== Polar metabolites (positive-mode HILIC) in Fragile X versus isogenic control human iPSC-derived forebrain neurons ==

Fragile X syndrome is caused by a CGG repeat expansion in FMR1 that silences the gene and removes the RNA-binding protein FMRP. Here, forebrain excitatory neurons were derived from a male Fragile X patient iPSC line and from a CRISPR-edited isogenic control of the same line, each matured for four weeks. Polar metabolites from whole-cell extracts were compared by positive-mode HILIC mass spectrometry.

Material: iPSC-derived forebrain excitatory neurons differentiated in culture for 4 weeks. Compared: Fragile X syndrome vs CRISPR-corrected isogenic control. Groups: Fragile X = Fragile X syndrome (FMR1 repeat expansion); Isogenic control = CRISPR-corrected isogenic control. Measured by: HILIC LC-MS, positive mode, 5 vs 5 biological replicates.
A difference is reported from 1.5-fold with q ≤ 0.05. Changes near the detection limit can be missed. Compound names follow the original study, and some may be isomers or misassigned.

Of 82 compounds compared, 11 were higher and 10 lower in “Fragile X” than in “Isogenic control”.

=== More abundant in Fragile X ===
Metabolite	Factor	Consistent replicates	q
Cytosine	15x	5/5	3e-08
Guanidoacetic acid	9.7x	5/5	3e-07
1-Methylnicotinamide	9x	5/5	2e-07
Creatinine	2.9x	5/5	0.0004
Glutamine	2.2x	5/5	5e-05
N6,N6,N6-Trimethyllysine	2x	5/5	0.0001
Glutathione disulfide	1.9x	5/5	0.004
Creatine	1.9x	5/5	0.004
Dihydrouracil	1.7x	5/5	0.002
Argininosuccinic acid	1.7x	5/5	0.002
Homocysteine	1.5x	5/5	0.0006

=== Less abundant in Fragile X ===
Name	Factor	Consistent replicates	q
Acetylcholine	3x	5/5	2e-07
3-Dehydroxycarnitine	2.9x	5/5	2e-07
3-Aminoisobutanoic acid	2.8x	5/5	0.001
CDP-choline	2.2x	5/5	1e-05
Galactosamine	1.8x	5/5	0.04
Glucosamine	1.8x	5/5	0.04
Mannosamine	1.8x	5/5	0.04
Taurine	1.8x	5/5	0.0006
4-Guanidinobutanoic acid	1.7x	5/5	0.0006
Choline	1.7x	5/5	0.004

Creatine-pathway metabolites rise in Fragile X neurons: guanidinoacetic acid, creatine and creatinine are all higher. Choline metabolites, including choline, CDP-choline and acetylcholine, are lower, while glutamine is higher, as expected if less glutamine is converted to glutamate. The comparison is one patient line against a single edited clone, and the five replicates per group are cultures of that line rather than separate individuals, so clonal or differentiation-efficiency differences may contribute.